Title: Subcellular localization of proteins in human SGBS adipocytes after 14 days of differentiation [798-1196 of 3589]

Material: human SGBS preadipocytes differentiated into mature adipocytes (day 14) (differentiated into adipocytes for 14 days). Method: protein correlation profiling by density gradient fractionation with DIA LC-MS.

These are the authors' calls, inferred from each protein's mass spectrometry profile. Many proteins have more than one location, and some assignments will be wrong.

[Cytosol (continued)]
PDZ and LIM domain protein 1 (PDLIM1); PDZ and LIM domain protein 4 (PDLIM4); PDZ and LIM domain protein 5 (PDLIM5); PDZ and LIM domain protein 7 (PDLIM7); 3-phosphoinositide-dependent protein kinase 1 (PDPK1); Pyridoxal-dependent decarboxylase domain-containing protein 1 (PDXDC1); Pyridoxal kinase (PDXK); Chronophin (PDXP); Astrocytic phosphoprotein PEA-15 (PEA15); Phosphatidylethanolamine-binding protein 1 (PEBP1).
Peflin (PEF1); Protein pelota homolog (PELO); Xaa-Pro dipeptidase (PEPD); Peroxisomal biogenesis factor 19 (PEX19); Peroxisomal targeting signal 1 receptor (PEX5); Phosphoribosylformylglycinamidine synthase (PFAS); Prefoldin subunit 1 (PFDN1); Prefoldin subunit 2 (PFDN2); Prefoldin subunit 4 (PFDN4); Prefoldin subunit 6 (PFDN6).
6-phosphofructo-2-kinase/fructose-2,6-bisphosphatase 1 (PFKFB1); 6-phosphofructo-2-kinase/fructose-2,6-biphosphatase 3 (PFKFB3); Profilin-1 (PFN1); Profilin-2 (PFN2); Profilin-3 (PFN3); Phosphoglycerate mutase 1 (PGAM1); 6-phosphogluconate dehydrogenase, decarboxylating (PGD); Phosphoglycerate kinase 1 (PGK1); 6-phosphogluconolactonase (PGLS); Phosphoglucomutase-1 (PGM1).
Phosphopentomutase (PGM2); Phosphoacetylglucosamine mutase (PGM3); Phosphatase and actin regulator 4 (PHACTR4); Phagosome assembly factor 1 (PHAF1); Phosphorylated adapter RNA export protein (PHAX); D-3-phosphoglycerate dehydrogenase (PHGDH); 14 kDa phosphohistidine phosphatase (PHPT1); Phytanoyl-CoA dioxygenase domain-containing protein 1 (PHYHD1); 5-phosphohydroxy-L-lysine phospho-lyase (PHYKPL): UniProt gives mitochondrion; Phosphatidylinositol 4-kinase alpha (PI4KA).
Phosphatidylinositol-binding clathrin assembly protein (PICALM); Phosphatidylinositol 3-kinase regulatory subunit alpha (PIK3R1); Phosphatidylinositol 3-kinase regulatory subunit beta (PIK3R2); Peptidyl-prolyl cis-trans isomerase NIMA-interacting 1 (PIN1); Phosphatidylinositol 5-phosphate 4-kinase type-2 alpha (PIP4K2A); Phosphatidylinositol 5-phosphate 4-kinase type-2 beta (PIP4K2B); Phosphatidylinositol 5-phosphate 4-kinase type-2 gamma (PIP4K2C); Pirin (PIR); PITH domain-containing protein 1 (PITHD1); Phosphatidylinositol transfer protein alpha isoform (PITPNA).
Pyruvate kinase PKM (PKM); Cytosolic phospholipase A2 (PLA2G4A); 1-phosphatidylinositol 4,5-bisphosphate phosphodiesterase delta-1 (PLCD1); Pleckstrin homology domain-containing family O member 2 (PLEKHO2); Perilipin-3 (PLIN3); Perilipin-4 (PLIN4); Pyridoxal phosphate homeostasis protein (PLPBP); Phosphomannomutase 2 (PMM2); Phosphomevalonate kinase (PMVK); Purine nucleoside phosphorylase (PNP).
Pyridoxine-5'-phosphate oxidase (PNPO); DNA-directed RNA polymerase II subunit RPB3 (POLR2C): UniProt gives nucleus; DNA-directed RNA polymerase III subunit RPC2 (POLR3B); DNA-directed RNA polymerase III subunit RPC4 (POLR3D): UniProt gives nucleus; Inorganic pyrophosphatase (PPA1); Amidophosphoribosyltransferase (PPAT); Phosphopantothenoylcysteine decarboxylase (PPCDC); Phosphopantothenate--cysteine ligase (PPCS); Peptidyl-prolyl cis-trans isomerase A (PPIA); Peptidyl-prolyl cis-trans isomerase A-like 4C (PPIAL4C).
Peptidyl-prolyl cis-trans isomerase D (PPID); Peptidyl-prolyl cis-trans isomerase-like 3 (PPIL3); Protein phosphatase 1A (PPM1A); Protein phosphatase 1B (PPM1B); Protein phosphatase 1F (PPM1F); Protein phosphatase 1G (PPM1G); E3 ubiquitin-protein ligase PPP1R11 (PPP1R11); Protein phosphatase 1 regulatory subunit 12A (PPP1R12A); Protein phosphatase 1 regulatory subunit 12B (PPP1R12B); Protein phosphatase 1 regulatory subunit 12C (PPP1R12C).
Protein phosphatase 1 regulatory subunit 14B (PPP1R14B); PPP1R18 (PPP1R18); Protein phosphatase 1 regulatory subunit 7 (PPP1R7): UniProt gives nucleus; Nuclear inhibitor of protein phosphatase 1 (PPP1R8); Serine/threonine-protein phosphatase 2A catalytic subunit alpha isoform (PPP2CA); Serine/threonine-protein phosphatase 2A 65 kDa regulatory subunit A alpha isoform (PPP2R1A); Serine/threonine-protein phosphatase 2A 65 kDa regulatory subunit A beta isoform (PPP2R1B); Serine/threonine-protein phosphatase 2A 55 kDa regulatory subunit B alpha isoform (PPP2R2A); Serine/threonine-protein phosphatase 2A 55 kDa regulatory subunit B delta isoform (PPP2R2D); Serine/threonine-protein phosphatase 2A 56 kDa regulatory subunit delta isoform (PPP2R5D).
Serine/threonine-protein phosphatase 2A 56 kDa regulatory subunit epsilon isoform (PPP2R5E); Protein phosphatase 3 catalytic subunit alpha (PPP3CA); Serine/threonine-protein phosphatase 2B catalytic subunit beta isoform (PPP3CB); Serine/threonine-protein phosphatase 2B catalytic subunit gamma isoform (PPP3CC): UniProt gives mitochondrion; Calcineurin subunit B type 1 (PPP3R1); Serine/threonine-protein phosphatase 4 regulatory subunit 1 (PPP4R1); Serine/threonine-protein phosphatase 4 regulatory subunit 2 (PPP4R2); Serine/threonine-protein phosphatase 5 (PPP5C); Serine/threonine-protein phosphatase 6 regulatory subunit 1 (PPP6R1); Serine/threonine-protein phosphatase 6 regulatory subunit 2 (PPP6R2).
Peroxiredoxin-1 (PRDX1); Peroxiredoxin-2 (PRDX2); Peroxiredoxin-5, mitochondrial (PRDX5); Peroxiredoxin-6 (PRDX6); Prolyl endopeptidase (PREP); cAMP-dependent protein kinase catalytic subunit alpha (PRKACA); cAMP-dependent protein kinase type I-alpha regulatory subunit (PRKAR1A): UniProt gives cell membrane; cAMP-dependent protein kinase type II-beta regulatory subunit (PRKAR2B); Protein kinase C alpha type (PRKCA); Protein kinase C delta type (PRKCD).
Protein kinase C epsilon type (PRKCE); Serine/threonine-protein kinase D1 (PRKD1); cGMP-dependent protein kinase 1 (PRKG1); Protein arginine N-methyltransferase 9 (PRMT9); Exopolyphosphatase PRUNE1 (PRUNE1); Prostamide/prostaglandin F synthase (PRXL2B); 26S proteasome non-ATPase regulatory subunit 10 (PSMD10); 26S proteasome non-ATPase regulatory subunit 9 (PSMD9); Proteasome activator complex subunit 1 (PSME1); Proteasome activator complex subunit 2 (PSME2).
PSME3-interacting protein (PSME3IP1): UniProt gives nucleus; Proteasome inhibitor PI31 subunit (PSMF1); Proteasome assembly chaperone 3 (PSMG3); Proteasome assembly chaperone 4 (PSMG4); Phosphoserine phosphatase (PSPH); Protein prenyltransferase alpha subunit repeat-containing protein 1 (PTAR1); Phosphatidylinositol 3,4,5-trisphosphate 3-phosphatase and dual-specificity protein phosphatase PTEN (PTEN); N-acetyltaurine hydrolase (PTER); Prostaglandin reductase 2 (PTGR2); Parathymosin (PTMS).
Protein tyrosine phosphatase type IVA 2 (PTP4A2); Serine/threonine-protein phosphatase 2A activator (PTPA); Tyrosine-protein phosphatase non-receptor type 11 (PTPN11); Tyrosine-protein phosphatase non-receptor type 12 (PTPN12); Tyrosine-protein phosphatase non-receptor type 13 (PTPN13); Tyrosine-protein phosphatase non-receptor type 14 (PTPN14); Tyrosine-protein phosphatase non-receptor type 23 (PTPN23); Putative peptidyl-tRNA hydrolase PTRHD1 (PTRHD1); Pseudouridine-5'-phosphatase (PUDP); Apoptosis-associated speck-like protein containing a CARD (PYCARD).
Glycogen phosphorylase, liver form (PYGL); Glycogen phosphorylase, muscle form (PYGM); Dihydropteridine reductase (QDPR); Queuosine 5'-phosphate N-glycosylase/hydrolase (QNG1); Transcriptional regulator QRICH1 (QRICH1); Ras-related protein Rab-17 (RAB17): UniProt gives recycling endosome membrane and melanosome; Rab GTPase-binding effector protein 1 (RABEP1); Rab GTPase-binding effector protein 2 (RABEP2); Rab9 effector protein with kelch motifs (RABEPK); Rab GTPase-activating protein 1-like (RABGAP1L).
Guanine nucleotide exchange factor MSS4 (RABIF); Rab-like protein 2A (RABL2A); UV excision repair protein RAD23 homolog B (RAD23B); RalA-binding protein 1 (RALBP1); RNA guanine-N7 methyltransferase activating subunit (RAMAC): UniProt gives nucleus; Ran-specific GTPase-activating protein (RANBP1); Ran guanine nucleotide release factor (RANGRF); Ras-associated and pleckstrin homology domains-containing protein 1 (RAPH1); Ribonucleoprotein PTB-binding 2 (RAVER2); Retinoblastoma-binding protein 5 (RBBP5): UniProt gives nucleus.
Histone-binding protein RBBP7 (RBBP7): UniProt gives nucleus; Serine hydrolase RBBP9 (RBBP9); Ribokinase (RBKS); RNA-binding protein 12 (RBM12): UniProt gives nucleus; Radixin (RDX); RAB11-binding protein RELCH (RELCH); Riboflavin kinase (RFK); Regucalcin (RGN); RAB6A-GEF complex partner protein 2 (RGP1); GTP-binding protein Rheb (RHEB).
Rho-related GTP-binding protein RhoC (RHOC): UniProt gives cell membrane and cleavage furrow; Chaperone Ric-8A (RIC8A); RILP-like protein 1 (RILPL1); Receptor-interacting serine/threonine-protein kinase 1 (RIPK1); Receptor-interacting serine/threonine-protein kinase 2 (RIPK2); Rho family-interacting cell polarization regulator 1 (RIPOR1); 2-5A-dependent ribonuclease (RNASEL); E3 ubiquitin-protein ligase RNF126 (RNF126); E3 ubiquitin-protein ligase RNF181 (RNF181); E3 ubiquitin-protein ligase RNF185 (RNF185): UniProt gives mitochondrion and endoplasmic reticulum.
RING finger protein 214 (RNF214); E3 ubiquitin-protein ligase RNF31 (RNF31); Ribonuclease inhibitor (RNH1); mRNA cap guanine-N(7) methyltransferase (RNMT): UniProt gives nucleus; Aminopeptidase B (RNPEP): UniProt gives secreted; Rho-associated protein kinase 1 (ROCK1); Rho-associated protein kinase 2 (ROCK2); Replication protein A 70 kDa DNA-binding subunit (RPA1): UniProt gives nucleus and pml body; Replication protein A 32 kDa subunit (RPA2): UniProt gives nucleus and pml body; Ribulose-phosphate 3-epimerase (RPE).
Ribose-5-phosphate isomerase (RPIA); Regulation of nuclear pre-mRNA domain-containing protein 1A (RPRD1A): UniProt gives nucleus; Regulation of nuclear pre-mRNA domain-containing protein 1B (RPRD1B): UniProt gives nucleus; Ribosomal protein S6 kinase alpha-3 (RPS6KA3); Ribosomal protein S6 kinase beta-1 (RPS6KB1); Ribonucleoside-diphosphate reductase large subunit (RRM1); Ribonucleoside-diphosphate reductase subunit M2 B (RRM2B); Ras suppressor protein 1 (RSU1); RNA 3'-terminal phosphate cyclase (RTCA): UniProt gives nucleus and nucleoplasm; RNA polymerase-associated protein RTF1 homolog (RTF1): UniProt gives nucleus and nucleoplasm.
Replication termination factor 2 (RTF2); RWD domain-containing protein 2B (RWDD2B); RWD domain-containing protein 4 (RWDD4); Retinoid X receptor beta (RXRB); Protein S100-A11 (S100A11); Protein S100-A13 (S100A13); Protein S100-A16 (S100A16); Protein S100-A4 (S100A4); SUMO-activating enzyme subunit 1 (SAE1): UniProt gives nucleus; Small COPII coat GTPase SAR1A (SAR1A).
Serine--tRNA ligase, cytoplasmic (SARS1); SAM and SH3 domain-containing protein 1 (SASH1); Selenocysteine lyase (SCLY); Short coiled-coil protein (SCOC); Secernin-1 (SCRN1); Secernin-2 (SCRN2); Secernin-3 (SCRN3); Protein transport protein SEC23 (SEC23B); Protein transport protein Sec24D (SEC24D); Methanethiol oxidase (SELENBP1).
Sentrin-specific protease 8 (SENP8); Selenide, water dikinase 1 (SEPHS1); Selenide, water dikinase 2 (SEPHS2); O-phosphoseryl-tRNA(Sec) selenium transferase (SEPSECS); Septin-8 (SEPTIN8); Leukocyte elastase inhibitor (SERPINB1); Serpin B6 (SERPINB6); Serpin B8 (SERPINB8); Serpin B9 (SERPINB9); Sestrin-2 (SESN2).
SEC14 domain and spectrin repeat-containing protein 1 (SESTD1); Protein SET (SET); Histone-lysine N-methyltransferase SETD7 (SETD7): UniProt gives nucleus and chromosome; Histone-lysine N-methyltransferase SETMAR (SETMAR): UniProt gives nucleus and chromosome; Splicing factor 1 (SF1): UniProt gives nucleus; Small glutamine-rich tetratricopeptide repeat-containing protein alpha (SGTA); SH2 domain-containing protein 4A (SH2D4A); Adapter SH3BGRL (SH3BGRL); SH3 domain-binding glutamic acid-rich-like protein 3 (SH3BGRL3); SH3 domain-binding protein 5-like (SH3BP5L).
Endophilin-A2 (SH3GL1); SH3 domain-containing kinase-binding protein 1 (SH3KBP1); Serine hydroxymethyltransferase, cytosolic (SHMT1); Serine/threonine-protein kinase SIK2 (SIK2); NAD-dependent protein deacetylase sirtuin-2 (SIRT2); S-phase kinase-associated protein 1 (SKP1); Equilibrative nucleobase transporter 1 (SLC43A3): UniProt gives basolateral cell membrane; STE20-like serine/threonine-protein kinase (SLK); Mothers against decapentaplegic homolog 4 (SMAD4); Small acidic protein (SMAP).
Stromal membrane-associated protein 1 (SMAP1): UniProt gives cell membrane; Spermine synthase (SMS); Histone-lysine N-methyltransferase SMYD3 (SMYD3); Protein-lysine N-trimethyltransferase SMYD5 (SMYD5); Snurportin-1 (SNUPN); Sorting nexin 12 (SNX12); Sorting nexin-15 (SNX15); Sorting nexin-18 (SNX18); Sorting nexin family member 21 (SNX21); Sorting nexin-3 (SNX3).
Sorting nexin-33 (SNX33); Superoxide dismutase [Cu-Zn] (SOD1); Vinexin (SORBS3); Son of sevenless homolog 1 (SOS1); Ankyrin repeat domain-containing protein SOWAHC (SOWAHC); Nuclear autoantigen Sp-100 (SP100); Sperm-associated antigen 7 (SPAG7): UniProt gives nucleus; C-Jun-amino-terminal kinase-interacting protein 4 (SPAG9); Spartin (SPART); Spondin-1 (SPON1): UniProt gives secreted and extracellular space.
Sepiapterin reductase (SPR); Steroid receptor RNA activator 1 (SRA1); Spermidine synthase (SRM); Signal recognition particle 14 kDa protein (SRP14); Signal recognition particle 19 kDa protein (SRP19); Signal recognition particle subunit SRP54 (SRP54); Signal recognition particle 9 kDa protein (SRP9); Serine racemase (SRR); Sulfiredoxin-1 (SRXN1); Lupus La protein (SSB): UniProt gives nucleus.
RNA polymerase II subunit A C-terminal domain phosphatase SSU72 (SSU72); Hsc70-interacting protein (ST13); Signal transducing adapter molecule 1 (STAM); STAM-binding protein (STAMBP); StAR-related lipid transfer protein 7, mitochondrial (STARD7): UniProt gives mitochondrion; Signal transducer and activator of transcription (STAT2); Signal transducer and activator of transcription 3 (STAT3); Signal transducer and activator of transcription 5A (STAT5A); Signal transducer and activator of transcription 5B (STAT5B); Signal transducer and activator of transcription (STAT6).
Serine/threonine-protein kinase 25 (STK25); non-specific serine/threonine protein kinase (STK26); Serine/threonine-protein kinase 3 (STK3); Serine/threonine-protein kinase 32C (STK32C); Serine/threonine-protein kinase 38 (STK38); STE20/SPS1-related proline-alanine-rich protein kinase (STK39); Stathmin (STMN1); Stonin-1 (STON1-GTF2A1L); E3 ubiquitin-protein ligase CHIP (STUB1); Syntaxin-18 (STX18): UniProt gives endoplasmic reticulum and Golgi.
Syntaxin-binding protein 1 (STXBP1); Serine/threonine/tyrosine-interacting protein (STYX); Small ubiquitin-related modifier 2 (SUMO2): UniProt gives nucleus and pml body; Transcription elongation factor SPT4 (SUPT4H1): UniProt gives nucleus; Transcription elongation factor SPT5 (SUPT5H): UniProt gives nucleus; Switch-associated protein 70 (SWAP70); Synapse-associated protein 1 (SYAP1); Synaptojanin-2 (SYNJ2); Synergin gamma (SYNRG); SUZ RNA-binding domain-containing (SZRD1).
TGF-beta-activated kinase 1 and MAP3K7-binding protein 3 (TAB3); Transforming acidic coiled-coil-containing protein 2 (TACC2); TATA-binding protein-associated factor 2N (TAF15); Transcription initiation factor TFIID subunit 7 (TAF7): UniProt gives nucleus; Transgelin (TAGLN); Transgelin-2 (TAGLN2); Transaldolase (TALDO1); Transport and Golgi organization protein 2 homolog (TANGO2); Transport and Golgi organization protein 6 homolog (TANGO6): UniProt gives membrane; TRAF family member-associated NF-kappa-B activator (TANK).
Serine/threonine-protein kinase TAO3 (TAOK3); Deoxyribonuclease TATDN1 (TATDN1): UniProt gives nucleus; Tax1-binding protein 1 (TAX1BP1); Tax1-binding protein 3 (TAX1BP3); TBC1 domain family member 13 (TBC1D13); TBC1 domain family member 17 (TBC1D17); TBC1 domain family member 22A (TBC1D22A); TBC1 domain family member 23 (TBC1D23); TBC1 domain family member 24 (TBC1D24); TBC1 domain family member 2B (TBC1D2B): UniProt gives early endosome.
TBC1 domain family member 4 (TBC1D4); TBC1 domain family member 9B (TBC1D9B): UniProt gives membrane; Tubulin-specific chaperone A (TBCA); Tubulin-folding cofactor B (TBCB); Tubulin-specific chaperone C (TBCC); Tubulin-specific chaperone cofactor E-like protein (TBCEL); Serine/threonine-protein kinase TBK1 (TBK1); Transcription elongation factor A protein-like 3 (TCEAL3): UniProt gives nucleus; Transcription elongation factor A protein-like 4 (TCEAL4): UniProt gives nucleus; Transcription factor 12 (TCF12): UniProt gives nucleus.
Telomeric repeat-binding factor 2-interacting protein 1 (TERF2IP); Transcription factor E3 (TFE3); Protein-glutamine gamma-glutamyltransferase 2 (TGM2); Thimet oligopeptidase (THOP1); Thiamine-triphosphatase (THTPA); THUMP domain-containing protein 1 (THUMPD1); tRNA (guanine(6)-N(2))-methyltransferase THUMP3 (THUMPD3); Cytotoxic granule associated RNA binding protein TIA1 (TIA1); Nucleolysin TIAR (TIAL1); Fructose-2,6-bisphosphatase TIGAR (TIGAR).
TIP41-like protein (TIPRL); Tight junction-associated protein 1 (TJAP1): UniProt gives Golgi and cell junction; Transketolase (TKT); Protein TMED8 (TMED8); Transmembrane protein 263 (TMEM263): UniProt gives membrane; Thymosin beta-4 (TMSB4X); Tumor necrosis factor alpha-induced protein 2 (TNFAIP2); Tumor necrosis factor alpha-induced protein 8 (TNFAIP8); TNFAIP3-interacting protein 1 (TNIP1); Transportin-1 (TNPO1).
Transportin-2 (TNPO2); Transportin-3 (TNPO3); Tensin-3 (TNS3): UniProt gives cell junction and focal adhesion; TOM1-like protein 2 (TOM1L2); Mitochondrial import receptor subunit TOM34 (TOMM34); Quinone oxidoreductase PIG3 (TP53I3); EKC/KEOPS complex subunit TP53RK (TP53RK); Tumor protein D53 (TPD52L1); Tumor protein D54 (TPD52L2); Triosephosphate isomerase (TPI1).
Tropomyosin 1 (TPM1); Thiopurine S-methyltransferase (TPMT); Translationally-controlled tumor protein (TPT1); Tumor necrosis factor receptor type 1-associated DEATH domain protein (TRADD); TRAF3 interacting protein 2 (TRAF3IP2); TRAF-type zinc finger domain-containing protein 1 (TRAFD1); Trafficking protein particle complex subunit (TRAPPC3); Trafficking protein particle complex subunit 6B (TRAPPC6B): UniProt gives Golgi and endoplasmic reticulum; Tripartite motif-containing protein 3 (TRIM3); E3 ubiquitin-protein ligase TRIM38 (TRIM38).
E3 ubiquitin-protein ligase TRIM47 (TRIM47); Tripartite motif-containing protein 5 (TRIM5); Thyroid receptor-interacting protein 6 (TRIP6); Telomerase RNA component interacting RNase (TRIR); Multifunctional methyltransferase subunit TRM112-like protein (TRMT112); tRNA (uracil-5-)-methyltransferase homolog B (TRMT2B): UniProt gives mitochondrion; Mitochondrial tRNA-specific 2-thiouridylase 1 (TRMU): UniProt gives mitochondrion; CCA tRNA nucleotidyltransferase 1, mitochondrial (TRNT1); Tuberin (TSC2); TSC22 domain family protein 2 (TSC22D2).
TSC22 domain family protein 3 (TSC22D3); Translin (TSN); Translin-associated protein X (TSNAX); U5 small nuclear ribonucleoprotein TSSC4 (TSSC4); Tetratricopeptide repeat protein 1 (TTC1); Tetratricopeptide repeat protein 27 (TTC27); Tetratricopeptide repeat protein 28 (TTC28); Tetratricopeptide repeat protein 38 (TTC38); Tetratricopeptide repeat protein 39B (TTC39B).